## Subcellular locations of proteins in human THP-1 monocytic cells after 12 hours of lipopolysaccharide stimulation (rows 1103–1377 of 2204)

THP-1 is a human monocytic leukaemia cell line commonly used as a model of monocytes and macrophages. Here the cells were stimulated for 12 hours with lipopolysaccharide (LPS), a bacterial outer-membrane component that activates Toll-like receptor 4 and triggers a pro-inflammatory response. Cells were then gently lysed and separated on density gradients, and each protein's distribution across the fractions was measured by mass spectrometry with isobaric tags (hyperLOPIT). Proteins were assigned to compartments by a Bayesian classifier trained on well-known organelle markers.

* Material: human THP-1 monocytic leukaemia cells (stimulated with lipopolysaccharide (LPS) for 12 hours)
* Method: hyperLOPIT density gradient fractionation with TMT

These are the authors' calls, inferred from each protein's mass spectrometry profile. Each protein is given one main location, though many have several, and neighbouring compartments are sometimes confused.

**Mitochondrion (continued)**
* GLRX5 (Glutaredoxin-related protein 5, mitochondrial)
* GLS (Glutaminase kidney isoform, mitochondrial)
* GLUD1 (Glutamate dehydrogenase 1, mitochondrial)
* GLUD2 (Glutamate dehydrogenase 2, mitochondrial)
* GOT2 (Aspartate aminotransferase, mitochondrial)
* GPD2 (Glycerol-3-phosphate dehydrogenase, mitochondrial)
* GPT2 (Alanine aminotransferase 2)
* GRPEL1 (GrpE protein homolog 1, mitochondrial)
* GRPEL2 (GrpE protein homolog 2, mitochondrial)
* GRSF1 (G-rich sequence factor 1)
* GTPBP6 (Putative GTP-binding protein 6)
* HADH (Hydroxyacyl-coenzyme A dehydrogenase, mitochondrial)
* HADHA (Trifunctional enzyme subunit alpha, mitochondrial)
* HADHB (Trifunctional enzyme subunit beta, mitochondrial)
* HARS2 (Histidine--tRNA ligase, mitochondrial)
* HAX1 (HCLS1-associated protein X-1)
* HCCS (Holocytochrome c-type synthase)
* HDHD3 (Haloacid dehalogenase-like hydrolase domain-containing protein 3)
* HDHD5 (Haloacid dehalogenase-like hydrolase domain-containing 5)
* HIBADH (3-hydroxyisobutyrate dehydrogenase, mitochondrial)
* HIBCH (3-hydroxyisobutyryl-CoA hydrolase, mitochondrial)
* HINT2 (Adenosine 5'-monophosphoramidase HINT2)
* HMGCL (Hydroxymethylglutaryl-CoA lyase, mitochondrial)
* HPDL (4-hydroxyphenylpyruvate dioxygenase-like protein)
* HSD17B10 (3-hydroxyacyl-CoA dehydrogenase type-2)
* HSD17B8 ((3R)-3-hydroxyacyl-CoA dehydrogenase)
* HSPA9 (Stress-70 protein, mitochondrial)
* HSPD1 (60 kDa heat shock protein, mitochondrial)
* HSPE1 (10 kDa heat shock protein, mitochondrial)
* HTRA2 (Serine protease HTRA2, mitochondrial)
* IARS2 (Isoleucine--tRNA ligase, mitochondrial)
* IBA57 (Iron-sulfur cluster assembly factor IBA57, mitochondrial)
* IDH2 (Isocitrate dehydrogenase [NADP], mitochondrial)
* IDH3A (Isocitrate dehydrogenase [NAD] subunit alpha, mitochondrial)
* IDH3B (Isocitrate dehydrogenase [NAD] subunit beta, mitochondrial)
* IDH3G (Isocitrate dehydrogenase [NAD] subunit gamma, mitochondrial)
* ISCU (Iron-sulfur cluster assembly enzyme ISCU)
* IVD (Isovaleryl-CoA dehydrogenase, mitochondrial)
* KGD4 (Alpha-ketoglutarate dehydrogenase component 4)
* KIAA1191 (Putative monooxygenase p33MONOX); UniProt gives cytoplasm
* L2HGDH (L-2-hydroxyglutarate dehydrogenase, mitochondrial)
* LACTB (Serine beta-lactamase-like protein LACTB, mitochondrial)
* LARS2 (Leucine--tRNA ligase, mitochondrial)
* LDHD (Probable D-lactate dehydrogenase, mitochondrial)
* LETM1 (Mitochondrial proton/calcium exchanger protein)
* LONP1 (Lon protease homolog, mitochondrial)
* LRPPRC (Leucine-rich PPR motif-containing protein, mitochondrial)
* LYRM7 (Complex III assembly factor LYRM7)
* MACROD1 (ADP-ribose glycohydrolase MACROD1); UniProt gives nucleus
* MAIP1 (m-AAA protease-interacting protein 1, mitochondrial)
* MARCHF5 (E3 ubiquitin-protein ligase MARCHF5)
* MARS2 (Methionine--tRNA ligase, mitochondrial)
* MCAT (Malonyl-CoA-acyl carrier protein transacylase, mitochondrial)
* MCCC1 (Methylcrotonoyl-CoA carboxylase subunit alpha, mitochondrial)
* MCCC2 (Methylcrotonoyl-CoA carboxylase beta chain, mitochondrial)
* MCEE (Methylmalonyl-CoA epimerase, mitochondrial)
* MCU (Calcium uniporter protein, mitochondrial)
* MDH2 (Malate dehydrogenase, mitochondrial)
* ME2 (NAD-dependent malic enzyme, mitochondrial)
* MECR (Enoyl-[acyl-carrier-protein] reductase, mitochondrial)
* METTL17 (Ribosome assembly protein METTL17, mitochondrial)
* MFN2 (Mitofusin-2)
* MGST3 (Glutathione S-transferase 3, mitochondrial)
* MIPEP (Mitochondrial intermediate peptidase)
* MIX23 (Protein MIX23)
* MLYCD (Malonyl-CoA decarboxylase, mitochondrial)
* MMAB (Corrinoid adenosyltransferase MMAB)
* MMUT (Methylmalonyl-CoA mutase, mitochondrial)
* MRM1 (rRNA methyltransferase 1, mitochondrial)
* MRM2 (rRNA methyltransferase 2, mitochondrial)
* MRM3 (rRNA methyltransferase 3, mitochondrial)
* MRPL1 (Large ribosomal subunit protein uL1m)
* MRPL10 (Large ribosomal subunit protein uL10m)
* MRPL11 (Large ribosomal subunit protein uL11m)
* MRPL12 (Large ribosomal subunit protein bL12m)
* MRPL13 (Large ribosomal subunit protein uL13m)
* MRPL15 (Large ribosomal subunit protein uL15m)
* MRPL16 (Large ribosomal subunit protein uL16m)
* MRPL17 (Large ribosomal subunit protein bL17m)
* MRPL19 (Large ribosomal subunit protein bL19m)
* MRPL2 (Large ribosomal subunit protein uL2m)
* MRPL20 (Large ribosomal subunit protein bL20m)
* MRPL22 (Large ribosomal subunit protein uL22m)
* MRPL24 (Large ribosomal subunit protein uL24m)
* MRPL28 (Large ribosomal subunit protein bL28m)
* MRPL3 (Large ribosomal subunit protein uL3m)
* MRPL32 (Large ribosomal subunit protein bL32m)
* MRPL33 (Large ribosomal subunit protein bL33m)
* MRPL34 (Large ribosomal subunit protein bL34m)
* MRPL35 (Large ribosomal subunit protein bL35m)
* MRPL37 (Large ribosomal subunit protein mL37)
* MRPL38 (Large ribosomal subunit protein mL38)
* MRPL39 (Large ribosomal subunit protein mL39)
* MRPL4 (Large ribosomal subunit protein uL4m)
* MRPL40 (Large ribosomal subunit protein mL40)
* MRPL41 (Large ribosomal subunit protein mL41)
* MRPL44 (Large ribosomal subunit protein mL44)
* MRPL45 (Large ribosomal subunit protein mL45)
* MRPL46 (Large ribosomal subunit protein mL46)
* MRPL47 (Large ribosomal subunit protein uL29m)
* MRPL48 (Large ribosomal subunit protein mL48)
* MRPL49 (Large ribosomal subunit protein mL49)
* MRPL50 (Large ribosomal subunit protein mL50)
* MRPL51 (Large ribosomal subunit protein mL51)
* MRPL53 (Large ribosomal subunit protein mL53)
* MRPL54 (Large ribosomal subunit protein mL54)
* MRPL55 (Large ribosomal subunit protein mL55)
* MRPL57 (Large ribosomal subunit protein mL63)
* MRPL58 (Large ribosomal subunit protein mL62)
* MRPL9 (Large ribosomal subunit protein bL9m)
* MRPS11 (Small ribosomal subunit protein uS11m)
* MRPS14 (Small ribosomal subunit protein uS14m)
* MRPS16 (Small ribosomal subunit protein bS16m)
* MRPS18B (Small ribosomal subunit protein mS40)
* MRPS2 (Small ribosomal subunit protein uS2m)
* MRPS22 (Small ribosomal subunit protein mS22)
* MRPS23 (Small ribosomal subunit protein mS23)
* MRPS25 (Small ribosomal subunit protein mS25)
* MRPS26 (Small ribosomal subunit protein mS26)
* MRPS27 (Small ribosomal subunit protein mS27)
* MRPS28 (Small ribosomal subunit protein bS1m)
* MRPS30 (Large ribosomal subunit protein mL65)
* MRPS31 (Small ribosomal subunit protein mS31)
* MRPS33 (Small ribosomal subunit protein mS33)
* MRPS34 (Small ribosomal subunit protein mS34)
* MRPS35 (Small ribosomal subunit protein mS35)
* MRPS5 (Small ribosomal subunit protein uS5m)
* MRPS7 (Small ribosomal subunit protein uS7m)
* MRPS9 (Small ribosomal subunit protein uS9m)
* MRRF (Ribosome-recycling factor, mitochondrial)
* MSRB2 (Methionine-R-sulfoxide reductase B2, mitochondrial)
* MTCH1 (Mitochondrial carrier homolog 1)
* MTCH2 (Mitochondrial carrier homolog 2)
* MTERF3 (Transcription termination factor 3, mitochondrial)
* MTFR1L (Mitochondrial fission regulator 1-like)
* MTFR2 (Mitochondrial fission regulator 2)
* MTG1 (Mitochondrial ribosome-associated GTPase 1)
* MTHFD1L (Monofunctional C1-tetrahydrofolate synthase, mitochondrial)
* MTHFD2 (Bifunctional methylenetetrahydrofolate dehydrogenase/cyclohydrolase, mitochondrial)
* MTIF2 (Translation initiation factor IF-2, mitochondrial)
* MTIF3 (Translation initiation factor IF-3, mitochondrial)
* MTO1 (5-taurinomethyluridine-[tRNA] synthase subunit MTO1, mitochondrial)
* MTPAP (Poly(A) RNA polymerase, mitochondrial)
* MTX1 (Metaxin-1)
* MUL1 (Mitochondrial ubiquitin ligase activator of NFKB 1)
* MYO19 (Unconventional myosin-XIX)
* NADK2 (NAD kinase 2, mitochondrial)
* NARS2 (Asparaginyl-tRNA synthetase)
* NDUFA10 (NADH dehydrogenase [ubiquinone] 1 alpha subcomplex subunit 10, mitochondrial)
* NDUFA11 (NADH dehydrogenase [ubiquinone] 1 alpha subcomplex subunit 11)
* NDUFA12 (NADH dehydrogenase [ubiquinone] 1 alpha subcomplex subunit 12)
* NDUFA13 (NADH dehydrogenase [ubiquinone] 1 alpha subcomplex subunit 13)
* NDUFA2 (NADH dehydrogenase [ubiquinone] 1 alpha subcomplex subunit 2)
* NDUFA4 (Cytochrome c oxidase subunit NDUFA4)
* NDUFA5 (NADH dehydrogenase [ubiquinone] 1 alpha subcomplex subunit 5)
* NDUFA7 (NADH dehydrogenase [ubiquinone] 1 alpha subcomplex subunit 7)
* NDUFA8 (NADH dehydrogenase [ubiquinone] 1 alpha subcomplex subunit 8)
* NDUFA9 (NADH dehydrogenase [ubiquinone] 1 alpha subcomplex subunit 9, mitochondrial)
* NDUFAF2 (NADH dehydrogenase [ubiquinone] 1 alpha subcomplex assembly factor 2)
* NDUFAF3 (NADH dehydrogenase [ubiquinone] 1 alpha subcomplex assembly factor 3)
* NDUFAF4 (NADH dehydrogenase [ubiquinone] 1 alpha subcomplex assembly factor 4)
* NDUFB10 (NADH dehydrogenase [ubiquinone] 1 beta subcomplex subunit 10)
* NDUFB11 (NADH dehydrogenase [ubiquinone] 1 beta subcomplex subunit 11, mitochondrial)
* NDUFB3 (NADH dehydrogenase [ubiquinone] 1 beta subcomplex subunit 3)
* NDUFB4 (NADH dehydrogenase [ubiquinone] 1 beta subcomplex subunit 4)
* NDUFB5 (NADH dehydrogenase [ubiquinone] 1 beta subcomplex subunit 5, mitochondrial)
* NDUFB7 (NADH dehydrogenase [ubiquinone] 1 beta subcomplex subunit 7)
* NDUFB8 (NADH dehydrogenase [ubiquinone] 1 beta subcomplex subunit 8, mitochondrial)
* NDUFB9 (NADH dehydrogenase [ubiquinone] 1 beta subcomplex subunit 9)
* NDUFC2 (NADH dehydrogenase [ubiquinone] 1 subunit C2)
* NDUFS1 (NADH-ubiquinone oxidoreductase 75 kDa subunit, mitochondrial)
* NDUFS2 (NADH dehydrogenase [ubiquinone] iron-sulfur protein 2, mitochondrial)
* NDUFS3 (NADH dehydrogenase [ubiquinone] iron-sulfur protein 3, mitochondrial)
* NDUFS4 (NADH dehydrogenase [ubiquinone] iron-sulfur protein 4, mitochondrial)
* NDUFS5 (NADH dehydrogenase [ubiquinone] iron-sulfur protein 5)
* NDUFS6 (NADH dehydrogenase [ubiquinone] iron-sulfur protein 6, mitochondrial)
* NDUFS7 (NADH dehydrogenase [ubiquinone] iron-sulfur protein 7, mitochondrial)
* NDUFV1 (NADH dehydrogenase [ubiquinone] flavoprotein 1, mitochondrial)
* NDUFV2 (NADH dehydrogenase [ubiquinone] flavoprotein 2, mitochondrial)
* NDUFV3 (NADH dehydrogenase [ubiquinone] flavoprotein 3, mitochondrial)
* NFS1 (Cysteine desulfurase)
* NIPSNAP1 (Protein NipSnap homolog 1)
* NIPSNAP2 (Protein NipSnap homolog 2)
* NIPSNAP3A (Protein NipSnap homolog 3A); UniProt gives cytoplasm and cytosol
* NLRX1 (NLR family member X1)
* NMNAT3 (Nicotinamide/nicotinic acid mononucleotide adenylyltransferase 3)
* NNT (NAD(P) transhydrogenase, mitochondrial)
* NOA1 (Nitric oxide-associated protein 1)
* NSUN4 (5-cytosine rRNA methyltransferase NSUN4)
* NT5DC2 (5'-nucleotidase domain-containing protein 2); UniProt gives cytoplasm
* NT5DC3 (5'-nucleotidase domain-containing protein 3)
* OAT (Ornithine aminotransferase, mitochondrial)
* OCIAD1 (OCIA domain-containing protein 1); UniProt gives endosome
* OCIAD2 (OCIA domain-containing protein 2)
* OGDH (2-oxoglutarate dehydrogenase complex component E1)
* OPA1 (Dynamin-like GTPase OPA1, mitochondrial)
* OPA3 (Optic atrophy 3 protein)
* OXA1L (Mitochondrial inner membrane protein OXA1L)
* OXCT1 (Succinyl-CoA:3-ketoacid coenzyme A transferase 1, mitochondrial)
* OXSM (3-oxoacyl-[acyl-carrier-protein] synthase, mitochondrial)
* PC (Pyruvate carboxylase, mitochondrial)
* PCCA (Propionyl-CoA carboxylase alpha chain, mitochondrial)
* PCCB (Propionyl-CoA carboxylase beta chain, mitochondrial)
* PCK2 (Phosphoenolpyruvate carboxykinase [GTP], mitochondrial)
* PDF (Peptide deformylase, mitochondrial)
* PDHA1 (Pyruvate dehydrogenase E1 component subunit alpha, somatic form, mitochondrial)
* PDHB (Pyruvate dehydrogenase E1 component subunit beta, mitochondrial)
* PDHX (Pyruvate dehydrogenase protein X component, mitochondrial)
* PDK1 ([Pyruvate dehydrogenase (acetyl-transferring)] kinase isozyme 1, mitochondrial)
* PDK3 ([Pyruvate dehydrogenase (acetyl-transferring)] kinase isozyme 3, mitochondrial)
* PDP1 ([Pyruvate dehydrogenase [acetyl-transferring]]-phosphatase 1, mitochondrial)
* PDPR (Pyruvate dehydrogenase phosphatase regulatory subunit, mitochondrial)
* PDSS2 (All trans-polyprenyl-diphosphate synthase PDSS2)
* PGAM5 (Serine/threonine-protein phosphatase PGAM5, mitochondrial)
* PHB1 (Prohibitin 1)
* PHB2 (Prohibitin-2)
* PITRM1 (Presequence protease, mitochondrial)
* PLGRKT (Plasminogen receptor (KT)); UniProt gives cell membrane
* PMPCA (Mitochondrial-processing peptidase subunit alpha)
* PMPCB (Mitochondrial-processing peptidase subunit beta)
* PNPT1 (Polyribonucleotide nucleotidyltransferase 1, mitochondrial)
* POLDIP2 (Polymerase delta-interacting protein 2)
* POLG (DNA polymerase subunit gamma-1)
* POLG2 (DNA polymerase subunit gamma-2)
* POLRMT (DNA-directed RNA polymerase, mitochondrial)
* PPA2 (Inorganic pyrophosphatase 2, mitochondrial)
* PPIF (Peptidyl-prolyl cis-trans isomerase F, mitochondrial)
* PPOX (Protoporphyrinogen oxidase)
* PRDX3 (Thioredoxin-dependent peroxide reductase, mitochondrial)
* PRORP (Mitochondrial ribonuclease P catalytic subunit)
* PTCD1 (Pentatricopeptide repeat-containing protein 1, mitochondrial)
* PTCD2 (Pentatricopeptide repeat-containing protein 2, mitochondrial)
* PTCD3 (Small ribosomal subunit protein mS39)
* PTGES2 (Prostaglandin E synthase 2); UniProt gives Golgi and cytoplasm
* PTRH1 (Peptidyl-tRNA hydrolase)
* PYCR1 (Pyrroline-5-carboxylate reductase 1, mitochondrial)
* PYCR2 (Pyrroline-5-carboxylate reductase 2)
* QRSL1 (Glutamyl-tRNA(Gln) amidotransferase subunit A, mitochondrial)
* RARS2 (Probable arginine--tRNA ligase, mitochondrial)
* RCC1L (RCC1-like G exchanging factor-like protein)
* RDH13 (Retinol dehydrogenase 13)
* RHOT2 (Mitochondrial Rho GTPase 2)
* RMDN1 (Regulator of microtubule dynamics protein 1); UniProt gives cytoplasm and cytoskeleton
* RMDN2 (Regulator of microtubule dynamics protein 2); UniProt gives membrane and cytoplasm
* RMDN3 (Regulator of microtubule dynamics protein 3)
* RPUSD3 (Mitochondrial mRNA pseudouridine synthase RPUSD3)
* RTN4IP1 (NAD(P)H oxidoreductase RTN4IP1, mitochondrial)
* SAMM50 (Sorting and assembly machinery component 50 homolog)
* SARS2 (Serine--tRNA ligase, mitochondrial)
* SCO1 (Protein SCO1 homolog, mitochondrial)
* SCO2 (Protein SCO2 homolog, mitochondrial)
* SDHA (Succinate dehydrogenase [ubiquinone] flavoprotein subunit, mitochondrial)
* SDHB (Succinate dehydrogenase [ubiquinone] iron-sulfur subunit, mitochondrial)
* SFXN1 (Sideroflexin-1)
* SFXN2 (Sideroflexin-2)
* SFXN3 (Sideroflexin-3)
* SHMT2 (Serine hydroxymethyltransferase, mitochondrial)
* SIRT3 (NAD-dependent protein deacetylase sirtuin-3, mitochondrial)
* SLC25A1 (Tricarboxylate transport protein, mitochondrial)
* SLC25A10 (Mitochondrial dicarboxylate carrier)
* SLC25A11 (Mitochondrial 2-oxoglutarate/malate carrier protein)
* SLC25A12 (Electrogenic aspartate/glutamate antiporter SLC25A12, mitochondrial)
* SLC25A13 (Electrogenic aspartate/glutamate antiporter SLC25A13, mitochondrial)
* SLC25A15 (Mitochondrial ornithine transporter 1)
* SLC25A19 (Mitochondrial thiamine pyrophosphate carrier)
* SLC25A22 (Mitochondrial glutamate carrier 1)
* SLC25A24 (Mitochondrial adenyl nucleotide antiporter SLC25A24)
* SLC25A3 (Solute carrier family 25 member 3)
* SLC25A46 (Mitochondrial outer membrane protein SLC25A46)
* SLC25A5 (ADP/ATP translocase 2)
* SLC25A6 (ADP/ATP translocase 3)
* SLC30A9 (Proton-coupled zinc antiporter SLC30A9, mitochondrial)
* SLIRP (SRA stem-loop-interacting RNA-binding protein, mitochondrial)
* SOD2 (Superoxide dismutase [Mn], mitochondrial)
* SPATA20 (Spermatogenesis-associated protein 20); UniProt gives secreted